**Prpf38b (Pre-mRNA-splicing factor 38B) in Rattus norvegicus**

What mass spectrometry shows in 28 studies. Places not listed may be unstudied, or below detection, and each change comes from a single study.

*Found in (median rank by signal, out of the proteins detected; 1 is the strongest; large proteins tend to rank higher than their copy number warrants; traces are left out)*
- R28 cells	rank 920 of 4200 (1 study)
- INS-1 832/13 cells	rank 1100 of 3200 (1 study)
- thymus	rank 1500 of 3800 (1 study)
- INS-1E cells	rank 2700 of 10000 (1 study)
- RCS cells	rank 1600 of 3400 (1 study)
- glomerulus	rank 2200 of 6200 (1 study)
- nucleus accumbens	rank 2300 of 5900 (2 studies, 2100 to 2600)
- kidney	rank 2400 of 5300 (2 studies, 1800 to 3100)
- oligodendrocyte precursor cells	rank 2000 of 3400 (1 study)
- spleen	rank 1800 of 2600 (1 study)
- INS-1 cells	rank 2500 of 5000 (1 study)
- kidney tubules	rank 2700 of 5900 (1 study)
- heart primordium	rank 3100 of 7200 (1 study)
- spinal cord	rank 3100 of 6000 (2 studies, 1700 to 4400)
- primitive heart tube	rank 3400 of 7100 (1 study)
- NR8383 cells	rank 3100 of 6000 (1 study)
- medial amygdala	rank 2800 of 4500 (1 study)
- brain	rank 3100 of 5500 (2 studies, 1800 to 4400)
- frontal cortex	rank 3400 of 6700 (1 study)
- hippocampus	rank 3800 of 8500 (2 studies, 2000 to 5700)
- heart	rank 3400 of 6700 (1 study)
- cultured neuronal cells	rank 3400 of 6300 (1 study)
- cortical neurons	rank 3100 of 4700 (1 study)
- neurointermediate lobe of pituitary	rank 3800 of 6800 (1 study)
- bone marrow mesenchymal stromal cells	rank 4000 of 7300 (1 study)

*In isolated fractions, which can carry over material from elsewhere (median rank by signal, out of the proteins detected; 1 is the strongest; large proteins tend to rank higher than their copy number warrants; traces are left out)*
- INS-1E cells, nucleus	rank 860 of 9300 (1 study)
- INS-1E cells, membranes	rank 1600 of 9300 (1 study)

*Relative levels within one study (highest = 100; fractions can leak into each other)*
- fractions of INS-1E cells: nucleus 100, membranes 29, whole 15, cytoplasm 2

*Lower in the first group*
- Torin1 vs untreated, wild type [rat RCS chondrosarcoma cells]: 1.6× (n=4)

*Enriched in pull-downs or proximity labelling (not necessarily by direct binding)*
- UV crosslinked vs non-crosslinked, phenylephrine-treated cells [RNA-interactome-capture pull-downs from cultured neonatal rat cardiomyocytes]: 11× (n=2)
- wild-type 14-3-3 pull-down vs K49E mutant 14-3-3 pull-down, both with vehicle [GST-14-3-3 epsilon pull-downs from cortical neuron lysate of embryonic rats]: quantified only in WT vehicle (n=3)

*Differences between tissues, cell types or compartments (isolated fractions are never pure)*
- cytoplasm vs total lysate [Rattus norvegicus INS-1E cells]: 14× lower (n=3)
- membrane fraction vs total lysate [Rattus norvegicus INS-1E cells]: 1.6× higher (n=3)
- nucleus vs total lysate [Rattus norvegicus INS-1E cells]: 6.3× higher (n=3)